**Protein content of human lung tissue from idiopathic pulmonary fibrosis and normal lung [1-262 of 1051]**

Surgical lung biopsy tissue from patients with idiopathic pulmonary fibrosis was lysed, digested with trypsin and analysed by label-free mass spectrometry. Normal lung samples are pooled with the fibrotic ones here. Idiopathic pulmonary fibrosis is a progressive disease in which the alveolar walls are replaced by scar tissue rich in extracellular matrix.

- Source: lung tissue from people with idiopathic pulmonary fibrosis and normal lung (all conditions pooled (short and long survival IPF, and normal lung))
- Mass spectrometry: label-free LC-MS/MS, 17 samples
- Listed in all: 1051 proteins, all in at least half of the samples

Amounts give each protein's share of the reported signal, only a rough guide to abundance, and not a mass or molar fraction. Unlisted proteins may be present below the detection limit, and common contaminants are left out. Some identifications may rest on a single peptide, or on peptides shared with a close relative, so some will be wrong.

HBA1 (Hemoglobin subunit alpha) [P69905]: 23%; H2BC15 (Histone H2B) [U3KQK0]: 11%; ALB (Albumin) [P02768]: 6.5%; ACTB (Actin, cytoplasmic 1) [P60709]: 5.8%; HBB (Hemoglobin subunit beta) [P68871]: 3.6%; H1-4 (Histone H1.4) [P10412]: 3.1%; VIM (Vimentin) [P08670]: 2.8%; AHNAK (Neuroblast differentiation-associated protein AHNAK) [Q09666]: 2.5%; FLNA (Filamin-A) [P21333]: 2.1%; LMNA (Lamin A/C) [A0A6Q8PFJ0]: 1.9%; H3C1 (Histone H3.1) [P68431]: 1.4%; A0A0U1RRH7 (Histone H2A): 1.2%; YWHAZ (14-3-3 protein zeta/delta) [P63104]: 1.1%.
COL6A3 (Collagen alpha-3(VI) chain) [P12111]: 0.99%; TPM1 (Tropomyosin 1) [Q6ZN40]: 0.95%; H4C1 (Histone H4) [P62805]: 0.79%; TPM2 (Beta tropomyosin isoform) [A7XZE4]: 0.63%; MYH9 (Myosin heavy chain 9) [A0A8I5KWT8]: 0.6%; GSN (Gelsolin) [P06396]: 0.57%; FGA (Fibrinogen alpha chain) [P02671]: 0.56%; H1-0 (Histone H1.0) [P07305]: 0.48%; MSN (Moesin) [P26038]: 0.44%; GAPDH (Glyceraldehyde-3-phosphate dehydrogenase) [P04406]: 0.42%; HP (Haptoglobin) [P00738]: 0.37%; HSP90AB1 (Heat shock protein HSP 90-beta) [P08238]: 0.37%; PLEC (Plectin) [Q15149]: 0.35%.
S100A11 (Protein S100-A11) [P31949]: 0.34%; ANXA2 (Annexin) [H0YMW4]: 0.33%; HSPB1 (Heat shock protein beta-1) [P04792]: 0.32%; COL14A1 (Collagen alpha-1(XIV) chain) [Q05707]: 0.31%; TMSB4X (Thymosin beta-4) [P62328]: 0.31%; P4HB (Protein disulfide-isomerase) [A0A7P0TB26]: 0.31%; ENO1 (Alpha-enolase) [P06733]: 0.3%; DES (Desmin) [P17661]: 0.3%; TF (Serotransferrin) [P02787]: 0.3%; DCN (Decorin) [P07585]: 0.3%; HMGB1 (High mobility group protein B1) [P09429]: 0.28%; PDIA3 (Protein disulfide-isomerase) [A0A8I5KT88]: 0.28%; EEF1A1 (Elongation factor 1-alpha 1) [P68104]: 0.28%.
KRT8 (Keratin, type II cytoskeletal 8) [P05787]: 0.28%; TLN1 (Talin-1) [Q9Y490]: 0.27%; MYL6 (Myosin light chain 6) [B7Z6Z4]: 0.25%; ANXA5 (Annexin A5) [P08758]: 0.24%; HADHB (Trifunctional enzyme subunit beta, mitochondrial) [P55084]: 0.24%; H1-5 (Histone H1.5) [P16401]: 0.23%; TUBB4B (Tubulin beta-4B chain) [P68371]: 0.23%; C3 (Complement C3) [P01024]: 0.23%; YWHAQ (14-3-3 protein theta) [P27348]: 0.22%; ADH1B (All-trans-retinol dehydrogenase [NAD(+)] ADH1B) [P00325]: 0.22%; HP1BP3 (Heterochromatin protein 1-binding protein 3) [Q5SSJ5]: 0.22%; LUM (Lumican) [P51884]: 0.21%; CALD1 (Caldesmon) [Q05682]: 0.21%.
PPIA (Peptidyl-prolyl cis-trans isomerase A) [P62937]: 0.21%; S100A6 (Protein S100-A6) [P06703]: 0.2%; TAGLN (Transgelin) [Q01995]: 0.19%; DPYSL2 (Dihydropyrimidinase-related protein 2) [Q16555]: 0.19%; ACTN4 (Actinin alpha 4) [F5GXS2]: 0.19%; IGLC2 (Immunoglobulin lambda constant 2) [P0DOY2]: 0.19%; PRDX2 (Peroxiredoxin-2) [P32119]: 0.19%; PTMA (Prothymosin alpha) [H7C2N1]: 0.18%; PKM (Pyruvate kinase) [A0A804F729]: 0.18%; CA1 (Carbonic anhydrase 1) [P00915]: 0.18%; CAVIN1 (Caveolae-associated protein 1) [Q6NZI2]: 0.18%; VCL (Vinculin) [P18206]: 0.18%; C6orf163 (Uncharacterized protein C6orf163) [Q5TEZ5]: 0.17%.
FGB (Fibrinogen beta chain) [P02675]: 0.17%; LDHB (L-lactate dehydrogenase B chain) [P07195]: 0.17%; POSTN (Periostin) [Q15063]: 0.16%; CSRP1 (Cysteine and glycine-rich protein 1) [P21291]: 0.16%; RRBP1 (Ribosome-binding protein 1) [Q9P2E9]: 0.16%; ANXA1 (Annexin A1) [P04083]: 0.16%; KRT18 (Keratin, type I cytoskeletal 18) [P05783]: 0.15%; HSPA5 (Endoplasmic reticulum chaperone BiP) [P11021]: 0.15%; EHD2 (EH domain-containing protein 2) [Q9NZN4]: 0.15%; ATP5F1B (ATP synthase F(1) complex subunit beta, mitochondrial) [P06576]: 0.15%; RPL4 (Large ribosomal subunit protein uL4) [P36578]: 0.15%; RPL6 (Large ribosomal subunit protein eL6) [Q02878]: 0.15%; PTMS (Parathymosin) [P20962]: 0.14%.
ANXA6 (Annexin) [A0A0S2Z377]: 0.14%; IGHA1 (Immunoglobulin heavy constant alpha 1) [P01876]: 0.14%; TPM3 (Tropomyosin 3) [A0A087WWU8]: 0.14%; SPTBN1 (Spectrin beta chain, non-erythrocytic 1) [Q01082]: 0.14%; ATP5F1A (ATP synthase F(1) complex subunit alpha, mitochondrial) [P25705]: 0.13%; A2M (Alpha-2-macroglobulin) [P01023]: 0.13%; KRT7 (Keratin, type II cytoskeletal 7) [P08729]: 0.13%; SPTAN1 (Spectrin alpha chain, non-erythrocytic 1) [Q13813]: 0.13%; HNRNPA2B1 (Heterogeneous nuclear ribonucleoproteins A2/B1) [P22626]: 0.13%; IGHG3 (Immunoglobulin heavy constant gamma 3) [P01860]: 0.13%; APOA1 (Apolipoprotein A-I) [P02647]: 0.13%; JCHAIN (Immunoglobulin J chain) [P01591]: 0.12%; TKT (Transketolase) [P29401]: 0.12%.
SPTA1 (Spectrin alpha chain, erythrocytic 1) [P02549]: 0.12%; HSPD1 (60 kDa heat shock protein, mitochondrial) [P10809]: 0.11%; PRKCSH (Glucosidase 2 subunit beta) [K7ELL7]: 0.11%; HSPA9 (Stress-70 protein, mitochondrial) [P38646]: 0.11%; HSPE1 (10 kDa heat shock protein, mitochondrial) [P61604]: 0.11%; TUBA1B (Tubulin alpha-1B chain) [P68363]: 0.1%; CAVIN2 (Caveolae-associated protein 2) [O95810]: 0.1%; SERPINA1 (Alpha-1-antitrypsin) [A0A024R6I7]: 0.1%; RPS25 (Small ribosomal subunit protein eS25) [P62851]: 0.097%; CFL1 (Cofilin 1) [E9PK25]: 0.096%; NCL (Nucleolin) [H7BY16]: 0.096%; IGHG1 (Immunoglobulin heavy constant gamma 1) [P01857]: 0.096%, detected in 16 of 17; CES1 (Liver carboxylesterase 1) [P23141]: 0.095%.
IGHG2 (Immunoglobulin heavy constant gamma 2) [P01859]: 0.094%; S100A4 (Protein S100-A4) [P26447]: 0.093%; KRT19 (Keratin, type I cytoskeletal 19) [P08727]: 0.091%; HSPA8 (Heat shock cognate 71 kDa protein) [P11142]: 0.091%; RPL13 (Large ribosomal subunit protein eL13) [P26373]: 0.089%; LMNB2 (Lamin-B2) [Q03252]: 0.087%; PRELP (Prolargin) [P51888]: 0.087%; PGK1 (Phosphoglycerate kinase 1) [P00558]: 0.086%; HNRNPK (Heterogeneous nuclear ribonucleoprotein K) [P61978]: 0.082%; BGN (Biglycan) [P21810]: 0.081%, detected in 16 of 17; STOM (Stomatin) [P27105]: 0.08%; H2AC4 (Histone H2A type 1-B/E) [P04908]: 0.079%; TGM2 (Protein-glutamine gamma-glutamyltransferase 2) [P21980]: 0.079%.
VCP (Transitional endoplasmic reticulum ATPase) [P55072]: 0.078%; CAPG (Macrophage-capping protein) [P40121]: 0.078%; BLVRB (Biliverdin reductase B) [A0A2R8YEP4]: 0.078%; GANAB (Neutral alpha-glucosidase AB) [Q14697]: 0.076%; HSP90B1 (Heat shock protein 90 beta family member 1) [A0A7P0TAT8]: 0.076%; CANX (Calnexin) [A0A7P0TAE9]: 0.075%; ITIH2 (Inter-alpha-trypsin inhibitor heavy chain H2) [P19823]: 0.075%; CNN1 (Calponin-1) [P51911]: 0.074%; IQGAP1 (Ras GTPase-activating-like protein IQGAP1) [P46940]: 0.074%; PALLD (Palladin) [Q8WX93]: 0.074%; CAST (Calpastatin) [A0A6Q8PH20]: 0.073%; APOA2 (Apolipoprotein A-II) [V9GYM3]: 0.071%; NPM1 (Nucleophosmin) [A0A7I2YQC0]: 0.071%.
EEF1D (Eukaryotic translation elongation factor 1 delta) [E9PRY8]: 0.07%, detected in 16 of 17; HSPA1B (Heat shock 70 kDa protein 1B) [A0A0G2JIW1]: 0.066%; IGLL5 (Immunoglobulin lambda like polypeptide 5) [A0A0B4J231]: 0.066%; ACTN1 (Actinin alpha 1) [A0A804HII9]: 0.066%; TPM4 (Tropomyosin alpha-4 chain) [P67936]: 0.065%; CKAP4 (Cytoskeleton-associated protein 4) [Q07065]: 0.065%; TPI1 (Triosephosphate isomerase) [P60174]: 0.065%; MYH11 (Myosin-11) [P35749]: 0.064%; HNRNPC (Heterogeneous nuclear ribonucleoproteins C1/C2) [P07910]: 0.063%; HNRNPA3 (Heterogeneous nuclear ribonucleoprotein A3) [P51991]: 0.063%; ALDH2 (Aldehyde dehydrogenase, mitochondrial) [P05091]: 0.06%; CA2 (Carbonic anhydrase 2) [P00918]: 0.06%, detected in 16 of 17; MYLK (Myosin light chain kinase, smooth muscle) [A0A8I5KU53]: 0.06%.
TNXB (Tenascin XB) [A0A3B3ISX9]: 0.058%; COX5A (Cytochrome c oxidase subunit 5A, mitochondrial) [H3BNX8]: 0.058%; PRDX1 (Peroxiredoxin-1) [Q06830]: 0.057%; GNG12 (Guanine nucleotide-binding protein G(I)/G(S)/G(O) subunit gamma-12) [Q9UBI6]: 0.056%; RPL7A (Large ribosomal subunit protein eL8) [P62424]: 0.055%, detected in 16 of 17; FN1 (Fibronectin) [P02751]: 0.055%; PEBP1 (Phosphatidylethanolamine-binding protein 1) [P30086]: 0.054%, detected in 15 of 17; BCAP31 (B-cell receptor-associated protein 31) [P51572]: 0.053%; SERBP1 (SERPINE1 mRNA-binding protein 1) [Q8NC51]: 0.051%; HSPB6 (Heat shock protein beta-6) [O14558]: 0.05%, detected in 16 of 17; PDIA4 (Protein disulfide-isomerase A4) [P13667]: 0.05%; ITGB1 (Integrin beta) [E7EUI6]: 0.05%; MDH1 (Malate dehydrogenase) [A0A5K1VW95]: 0.049%.
C4A (Complement C4-A) [P0C0L4]: 0.049%; ANXA4 (Annexin A4) [P09525]: 0.049%; PPIB (Peptidyl-prolyl cis-trans isomerase B) [P23284]: 0.048%; CTSG (Cathepsin G) [P08311]: 0.048%; CALR (Calreticulin) [P27797]: 0.048%; EZR (Ezrin) [P15311]: 0.048%; GDI2 (Rab GDP dissociation inhibitor beta) [P50395]: 0.046%; PSMA1 (Proteasome subunit alpha type-1) [P25786]: 0.046%; CLTC (Clathrin heavy chain) [K7EJJ5]: 0.046%; MARCKS (Myristoylated alanine-rich C-kinase substrate) [P29966]: 0.045%; HNRNPU (Heterogeneous nuclear ribonucleoprotein U) [Q00839]: 0.045%; SEPTIN2 (Septin-2) [Q15019]: 0.045%, detected in 15 of 17; CAVIN3 (Caveolae associated protein 3) [E9PIE3]: 0.045%.
LCP1 (Plastin-2) [P13796]: 0.044%; DPYSL3 (Dihydropyrimidinase-related protein 3) [Q14195]: 0.044%; APOA4 (Apolipoprotein A-IV) [P06727]: 0.044%; A1BG (Alpha-1B-glycoprotein) [P04217]: 0.044%, detected in 15 of 17; B4E1Z4 (Complement C2): 0.043%; VTN (Vitronectin) [P04004]: 0.043%, detected in 16 of 17; HMGN2 (Non-histone chromosomal protein HMG-17) [P05204]: 0.043%; DLST (Dihydrolipoyllysine-residue succinyltransferase component of 2-oxoglutarate dehydrogenase complex, mitochondrial) [P36957]: 0.043%; PGAM1 (Phosphoglycerate mutase 1) [P18669]: 0.043%; NONO (Non-POU domain containing octamer binding) [A0A7I2V535]: 0.043%; TAGLN2 (Transgelin-2) [P37802]: 0.041%, detected in 16 of 17; ITIH4 (ITIH4 protein) [B7ZKJ8]: 0.041%; ACTA2 (Actin, aortic smooth muscle) [P62736]: 0.04%, detected in 16 of 17.
TALDO1 (Transaldolase) [P37837]: 0.04%; FLNB (Filamin-B) [O75369]: 0.04%; RPL8 (Large ribosomal subunit protein uL2) [P62917]: 0.04%, detected in 16 of 17; ANP32A (Acidic leucine-rich nuclear phosphoprotein 32 family member A) [P39687]: 0.04%; LDHA (L-lactate dehydrogenase A chain) [P00338]: 0.039%; SLC25A5 (ADP/ATP translocase 2) [P05141]: 0.039%, detected in 16 of 17; HSPG2 (Basement membrane-specific heparan sulfate proteoglycan core protein) [P98160]: 0.039%; UBA1 (Ubiquitin-like modifier-activating enzyme 1) [P22314]: 0.039%; FBLN1 (Fibulin-1) [P23142]: 0.039%; MDH2 (Malate dehydrogenase, mitochondrial) [P40926]: 0.038%, detected in 16 of 17; CLTA (Clathrin light chain A) [P09496]: 0.038%; LMNB1 (Lamin-B1) [P20700]: 0.038%, detected in 16 of 17; CTSD (Cathepsin D) [C9JH19]: 0.038%, detected in 15 of 17.
TOR1AIP1 (Torsin-1A-interacting protein 1) [Q5JTV8]: 0.037%, detected in 16 of 17; ATP5ME (ATP synthase F(0) complex subunit e, mitochondrial) [P56385]: 0.037%, detected in 15 of 17; CAPZB (F-actin-capping protein subunit beta) [B1AK88]: 0.036%; COL6A1 (Collagen alpha-1(VI) chain) [P12109]: 0.036%; PCBP1 (Poly(rC)-binding protein 1) [Q15365]: 0.036%; BASP1 (Brain acid soluble protein 1) [P80723]: 0.036%; SLC4A1 (Band 3 anion transport protein) [P02730]: 0.036%; RPS20 (Small ribosomal subunit protein uS10) [P60866]: 0.036%; RPL17-C18orf32 (60S ribosomal protein L17) [A0A0A6YYL6]: 0.036%; HBD (Hemoglobin subunit delta) [P02042]: 0.035%; NHERF2 (Na(+)/H(+) exchange regulatory cofactor NHE-RF2) [Q15599]: 0.035%, detected in 16 of 17; SH3BGRL3 (SH3 domain-binding glutamic acid-rich-like protein 3) [Q9H299]: 0.034%; HMGN1 (Non-histone chromosomal protein HMG-14) [P05114]: 0.034%.
PDLIM1 (PDZ and LIM domain protein 1) [O00151]: 0.034%, detected in 16 of 17; RPS14 (Small ribosomal subunit protein uS11) [P62263]: 0.033%, detected in 16 of 17; AK1 (Adenylate kinase isoenzyme 1) [Q5T9B7]: 0.032%; GLUD1 (Glutamate dehydrogenase 1, mitochondrial) [P00367]: 0.032%, detected in 16 of 17; HINT1 (Adenosine 5'-monophosphoramidase HINT1) [P49773]: 0.031%; TMEM109 (Voltage-gated monoatomic cation channel TMEM109) [Q9BVC6]: 0.03%, detected in 15 of 17; COL1A1 (Collagen alpha-1(I) chain) [P02452]: 0.03%; LTBP2 (Latent-transforming growth factor beta-binding protein 2) [Q14767]: 0.029%, detected in 16 of 17; TUFM (Elongation factor Tu, mitochondrial) [P49411]: 0.029%; CSRP2 (Cysteine and glycine rich protein 2) [F8VW96]: 0.029%, detected in 13 of 17; TYMP (Thymidine phosphorylase) [P19971]: 0.029%, detected in 16 of 17; STMN1 (Stathmin) [P16949]: 0.028%; RPL23A (Large ribosomal subunit protein uL23) [P62750]: 0.027%, detected in 16 of 17.
CRIP1 (Cysteine-rich protein 1) [P50238]: 0.027%; SPTB (Spectrin beta chain, erythrocytic) [P11277]: 0.027%, detected in 16 of 17; PRDX6 (Peroxiredoxin-6) [P30041]: 0.027%, detected in 16 of 17; ALDH1A1 (Aldehyde dehydrogenase 1A1) [P00352]: 0.026%, detected in 16 of 17; RPL31 (60S ribosomal protein L31) [B7Z4C8]: 0.026%; RPN1 (Dolichyl-diphosphooligosaccharide--protein glycosyltransferase subunit 1) [P04843]: 0.026%; EEF2 (Elongation factor 2) [P13639]: 0.026%; CDC42 (Cell division control protein 42 homolog) [P60953]: 0.025%; HSP90AA1 (Heat shock protein HSP 90-alpha) [P07900]: 0.025%; LGALS3 (Galectin-3) [P17931]: 0.025%, detected in 16 of 17; ALYREF (Aly/REF export factor) [E9PB61]: 0.025%; MIF (Macrophage migration inhibitory factor) [P14174]: 0.025%; ATP1A1 (Sodium/potassium-transporting ATPase subunit alpha-1) [P05023]: 0.025%.
NUMA1 (Nuclear mitotic apparatus protein 1) [Q14980]: 0.025%; CAP1 (Adenylyl cyclase-associated protein 1) [Q01518]: 0.025%; RPL26 (Large ribosomal subunit protein uL24) [P61254]: 0.024%; H3-3A (Histone H3.3) [P84243]: 0.023%; SEPTIN9 (Septin-9) [Q9UHD8]: 0.023%, detected in 15 of 17; DDAH2 (Putative hydrolase DDAH2) [O95865]: 0.023%, detected in 16 of 17; CACYBP (Calcyclin-binding protein) [Q9HB71]: 0.023%, detected in 16 of 17; RPS19 (Small ribosomal subunit protein eS19) [P39019]: 0.023%; WARS1 (Tryptophan--tRNA ligase, cytoplasmic) [P23381]: 0.023%, detected in 14 of 17; CLU (Clusterin) [P10909]: 0.022%, detected in 16 of 17; TMSB10 (Thymosin beta-10) [P63313]: 0.022%, detected in 16 of 17; YWHAB (14-3-3 protein beta/alpha) [P31946]: 0.022%; RPL5 (Large ribosomal subunit protein uL18) [P46777]: 0.022%, detected in 16 of 17.
NUCKS1 (Nuclear ubiquitous casein and cyclin-dependent kinase substrate 1) [Q9H1E3]: 0.021%; ICAM1 (Intercellular adhesion molecule 1) [P05362]: 0.021%; NME1 (Nucleoside diphosphate kinase A) [P15531]: 0.021%; ACIN1 (Apoptotic chromatin condensation inducer in the nucleus) [Q9UKV3]: 0.021%; TUBB (Tubulin beta chain) [P07437]: 0.021%; H2AX (Histone H2AX) [P16104]: 0.021%; ATP5PO (ATP synthase peripheral stalk subunit OSCP, mitochondrial) [P48047]: 0.021%, detected in 16 of 17; APOE (Apolipoprotein E) [P02649]: 0.021%, detected in 16 of 17; AGER (Advanced glycosylation end product-specific receptor) [A0A0G2JL65]: 0.021%; HAGH (Hydroxyacylglutathione hydrolase, mitochondrial) [Q16775]: 0.021%, detected in 16 of 17; MYH10 (Myosin heavy chain 10) [A0A8I5KZ38]: 0.02%; SFTPA2 (Pulmonary surfactant-associated protein A2) [Q8IWL1]: 0.02%, detected in 15 of 17; RPS3A (Small ribosomal subunit protein eS1) [P61247]: 0.02%.
HNRNPL (Heterogeneous nuclear ribonucleoprotein L) [P14866]: 0.02%, detected in 16 of 17; XRCC6 (X-ray repair cross-complementing protein 6) [P12956]: 0.02%, detected in 16 of 17.

Hemoglobin and albumin rank near the top, reflecting the large blood content of lung tissue. Nuclear histones and cytoskeletal proteins such as actin, vimentin, filamin-A and lamin A/C are abundant. Extracellular matrix components, including collagen VI and XIV, decorin and lumican, appear alongside desmin from smooth muscle.